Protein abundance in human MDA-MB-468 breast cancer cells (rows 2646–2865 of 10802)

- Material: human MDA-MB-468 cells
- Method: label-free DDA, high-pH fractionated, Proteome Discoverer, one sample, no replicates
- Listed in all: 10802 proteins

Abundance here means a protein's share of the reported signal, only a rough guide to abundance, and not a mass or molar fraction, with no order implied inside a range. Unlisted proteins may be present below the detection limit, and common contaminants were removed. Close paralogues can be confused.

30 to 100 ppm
gene,description
AARSD1,Alanyl-tRNA editing protein Aarsd1
ABI1,Abl interactor 1
ALPP,"Alkaline phosphatase, placental type"
AP2S1,AP-2 complex subunit sigma
ARFGAP1,ADP-ribosylation factor GTPase-activating protein 1
ARFGEF1,Brefeldin A-inhibited guanine nucleotide-exchange protein 1
ARID1B,AT-rich interactive domain-containing protein 1B
ASL,Argininosuccinate lyase
ATAD2,ATPase family AAA domain-containing protein 2
ATL2,Atlastin-2
ATP2B1,Plasma membrane calcium-transporting ATPase 1
BAZ2A,Bromodomain adjacent to zinc finger domain protein 2A
BCCIP,BRCA2 and CDKN1A-interacting protein
BCKDHB,"2-oxoisovalerate dehydrogenase subunit beta, mitochondrial"
BCL2L13,Bcl-2-like protein 13
BPGM,Bisphosphoglycerate mutase
BPTF,Nucleosome-remodeling factor subunit BPTF
BRAT1,Integrator complex assembly factor BRAT1
BUD31,Protein BUD31 homolog
CASZ1,Zinc finger protein castor homolog 1
CCDC9,Coiled-coil domain-containing protein 9
CCDC90B,"Coiled-coil domain-containing protein 90B, mitochondrial"
CCNA2,Cyclin-A2
CD14,Monocyte differentiation antigen CD14
CDC23,Cell division cycle protein 23 homolog
CDC42EP1,Cdc42 effector protein 1
CDK2,Cyclin-dependent kinase 2
CDK4,Cyclin-dependent kinase 4
CHAF1B,Chromatin assembly factor 1 subunit B
CHD8,Chromodomain-helicase-DNA-binding protein 8
CHMP1A,Charged multivesicular body protein 1a
CISD1,CDGSH iron-sulfur domain-containing protein 1
CLASP2,CLIP-associating protein 2
CLEC16A,Protein CLEC16A
CLPTM1L,Lipid scramblase CLPTM1L
COPS5,COP9 signalosome complex subunit 5
COPZ1,Coatomer subunit zeta-1
CTPS2,CTP synthase 2
CUTA,Protein CutA
CWC22,Pre-mRNA-splicing factor CWC22 homolog
DAG1,Dystroglycan 1
DBR1,Lariat debranching enzyme
DDX31,ATP-dependent DNA helicase DDX31
DHX33,ATP-dependent RNA helicase DHX33
DNAJB12,DnaJ homolog subfamily B member 12
DUSP11,RNA/RNP complex-1-interacting phosphatase
EDC3,Enhancer of mRNA-decapping protein 3
EHMT1,Histone-lysine N-methyltransferase EHMT1
EIF1AD,Probable RNA-binding protein EIF1AD
EIPR1,EARP and GARP complex-interacting protein 1
ELMO3,Engulfment and cell motility protein 3
EMC7,Endoplasmic reticulum membrane protein complex subunit 7
EML3,Echinoderm microtubule-associated protein-like 3
ENSA,Alpha-endosulfine
ERCC6L,DNA excision repair protein ERCC-6-like
EXOSC9,Exosome complex component RRP45
FAM3C,Protein FAM3C
FASTKD5,"FAST kinase domain-containing protein 5, mitochondrial"
FBXO38,F-box only protein 38
FIP1L1,Pre-mRNA 3'-end-processing factor FIP1
FKBP15,FK506-binding protein 15
FLAD1,FAD synthase
FTH1,Ferritin heavy chain
GCAT,"2-amino-3-ketobutyrate coenzyme A ligase, mitochondrial"
GIT1,ARF GTPase-activating protein GIT1
GNAI2,Guanine nucleotide-binding protein G(i) subunit alpha-2
GOLPH3,Golgi phosphoprotein 3
GPAA1,GPI-anchor transamidase component GPAA1
GPR89B,Golgi pH regulator B
GTF3C2,General transcription factor 3C polypeptide 2
HEATR5A,HEAT repeat-containing protein 5A
HEBP1,Heme-binding protein 1
HERC1,Probable E3 ubiquitin-protein ligase HERC1
HEXA,Beta-hexosaminidase subunit alpha
HMGCL,"Hydroxymethylglutaryl-CoA lyase, mitochondrial"
HSD17B2,17-beta-hydroxysteroid dehydrogenase type 2
HSPA2,Heat shock-related 70 kDa protein 2
IKBKG,NF-kappa-B essential modulator
ILVBL,2-hydroxyacyl-CoA lyase 2
IMPA1,Inositol monophosphatase 1
INPP4B,Inositol polyphosphate 4-phosphatase type II
IRF2BP1,Interferon regulatory factor 2-binding protein 1
ITGB5,Integrin beta-5
IVD,"Isovaleryl-CoA dehydrogenase, mitochondrial"
IVNS1ABP,Influenza virus NS1A-binding protein
JPT2,Jupiter microtubule associated homolog 2
KPNA6,Importin subunit alpha-7
LIMD1,LIM domain-containing protein 1
LRWD1,Leucine-rich repeat and WD repeat-containing protein 1
LSM14B,Protein LSM14 homolog B
LTN1,E3 ubiquitin-protein ligase listerin
MAP7,Ensconsin
MAPK14,Mitogen-activated protein kinase 14
MCCC1,"Methylcrotonoyl-CoA carboxylase subunit alpha, mitochondrial"
MCM3AP,Germinal-center associated nuclear protein
MED12,Mediator of RNA polymerase II transcription subunit 12
MGA,MAX gene-associated protein
MLH1,DNA mismatch repair protein Mlh1
MMGT1,ER membrane protein complex subunit 5
MRPL20,Large ribosomal subunit protein bL20m
MRPL24,Large ribosomal subunit protein uL24m
MRPL38,Large ribosomal subunit protein mL38
MRPL43,Large ribosomal subunit protein mL43
MRPL47,Large ribosomal subunit protein uL29m
MRPS18A,Large ribosomal subunit protein mL66
MRPS18B,Small ribosomal subunit protein mS40
MRPS23,Small ribosomal subunit protein mS23
MRPS6,Small ribosomal subunit protein bS6m
MSH3,DNA mismatch repair protein Msh3
MYO5B,Unconventional myosin-Vb
NCAPG2,Condensin-2 complex subunit G2
NDUFA5,NADH dehydrogenase [ubiquinone] 1 alpha subcomplex subunit 5
NDUFAB1,"Acyl carrier protein, mitochondrial"
NDUFB9,NADH dehydrogenase [ubiquinone] 1 beta subcomplex subunit 9
NDUFC2,NADH dehydrogenase [ubiquinone] 1 subunit C2
NDUFS8,"NADH dehydrogenase [ubiquinone] iron-sulfur protein 8, mitochondrial"
NELFE,Negative elongation factor E
NEU1,Sialidase-1
NFIX,Nuclear factor 1 X-type
NHSL1,NHS-like protein 1
NIP7,60S ribosome subunit biogenesis protein NIP7 homolog
NOB1,RNA-binding protein NOB1
NUCB2,Nucleobindin-2
NUP35,Nucleoporin NUP35
NUP37,Nucleoporin Nup37
NUTF2,Nuclear transport factor 2
OARD1,ADP-ribose glycohydrolase OARD1
OAS3,2'-5'-oligoadenylate synthase 3
OCLN,Occludin
OGFR,Opioid growth factor receptor
ORC4,Origin recognition complex subunit 4
OTUB2,Ubiquitin thioesterase OTUB2
OTULIN,Ubiquitin thioesterase otulin
P3H1,Prolyl 3-hydroxylase 1
PAAF1,Proteasomal ATPase-associated factor 1
PACS1,Phosphofurin acidic cluster sorting protein 1
PCCB,"Propionyl-CoA carboxylase beta chain, mitochondrial"
PEX1,Peroxisomal ATPase PEX1
PEX19,Peroxisomal biogenesis factor 19
PGRMC2,Membrane-associated progesterone receptor component 2
PMM2,Phosphomannomutase 2
PNISR,Arginine/serine-rich protein PNISR
PNO1,RNA-binding protein PNO1
POFUT1,GDP-fucose protein O-fucosyltransferase 1
POLE,DNA polymerase epsilon catalytic subunit A
POLR3E,DNA-directed RNA polymerase III subunit RPC5
PPIC,Peptidyl-prolyl cis-trans isomerase C
PPOX,Protoporphyrinogen oxidase
PPP1R14B,Protein phosphatase 1 regulatory subunit 14B
PPP1R18,Phostensin
PPP4R3A,Serine/threonine-protein phosphatase 4 regulatory subunit 3A
PRKACA,cAMP-dependent protein kinase catalytic subunit alpha
PRPSAP1,Phosphoribosyl pyrophosphate synthase-associated protein 1
PRXL2A,Peroxiredoxin-like 2A
PSMB10,Proteasome subunit beta type-10
PSMG4,Proteasome assembly chaperone 4
PTPN12,Tyrosine-protein phosphatase non-receptor type 12
PWP1,Periodic tryptophan protein 1 homolog
PYM1,Partner of Y14 and mago
RAB13,Ras-related protein Rab-13
RAB5C,Ras-related protein Rab-5C
RABGGTB,Geranylgeranyl transferase type-2 subunit beta
RABL6,Rab-like protein 6
RALBP1,RalA-binding protein 1
RBM47,RNA-binding protein 47
RBPJ,Recombining binding protein suppressor of hairless
RECQL5,ATP-dependent DNA helicase Q5
RELCH,RAB11-binding protein RELCH
RNGTT,mRNA-capping enzyme
RPA2,Replication protein A 32 kDa subunit
RPF1,Ribosome production factor 1
SERPINB5,Serpin B5
SETDB1,Histone-lysine N-methyltransferase SETDB1
SF3B6,Splicing factor 3B subunit 6
SH3GL1,Endophilin-A2
SLC25A11,Mitochondrial 2-oxoglutarate/malate carrier protein
SLMAP,Sarcolemmal membrane-associated protein
SMPDL3B,Acid sphingomyelinase-like phosphodiesterase 3b
SOWAHC,Ankyrin repeat domain-containing protein SOWAHC
SPCS3,Signal peptidase complex subunit 3
STEAP3,Metalloreductase STEAP3
STOM,Stomatin
SUGP1,SURP and G-patch domain-containing protein 1
TAB1,TGF-beta-activated kinase 1 and MAP3K7-binding protein 1
TAF2,Transcription initiation factor TFIID subunit 2
TARS2,"Threonine--tRNA ligase, mitochondrial"
TASOR,Protein TASOR
TATDN1,Deoxyribonuclease TATDN1
THOC6,THO complex subunit 6
TIA1,Cytotoxic granule associated RNA binding protein TIA1
TIAM1,Rho guanine nucleotide exchange factor TIAM1
TIMM8A,Mitochondrial import inner membrane translocase subunit Tim8 A
TM9SF3,Transmembrane 9 superfamily member 3
TMX3,Protein disulfide-isomerase TMX3
TONSL,Tonsoku-like protein
TP53I11,Tumor protein p53-inducible protein 11
TRAPPC8,Trafficking protein particle complex subunit 8
TRAPPC9,Trafficking protein particle complex subunit 9
TRIM38,E3 ubiquitin-protein ligase TRIM38
TRIM56,E3 ubiquitin-protein ligase TRIM56
TRMT2A,tRNA (uracil-5-)-methyltransferase homolog A
TTF2,Transcription termination factor 2
UBE2S,Ubiquitin-conjugating enzyme E2 S
UBE2T,Ubiquitin-conjugating enzyme E2 T
UBE3C,Ubiquitin-protein ligase E3C
UBXN7,UBX domain-containing protein 7
UCK2,Uridine-cytidine kinase 2
UQCRB,Cytochrome b-c1 complex subunit 7
USP8,Ubiquitin carboxyl-terminal hydrolase 8
UTP6,U3 small nucleolar RNA-associated protein 6 homolog
VARS2,"Valine--tRNA ligase, mitochondrial"
VPS4A,Vacuolar protein sorting-associated protein 4A
WASF2,Actin-binding protein WASF2
WDR4,tRNA (guanine-N(7)-)-methyltransferase non-catalytic subunit WDR4
WDR48,WD repeat-containing protein 48
WDR74,WD repeat-containing protein 74
WTAP,Pre-mRNA-splicing regulator WTAP
ZC3H7A,Zinc finger CCCH domain-containing protein 7A
ZNF512,Zinc finger protein 512
ZNF706,Zinc finger protein 706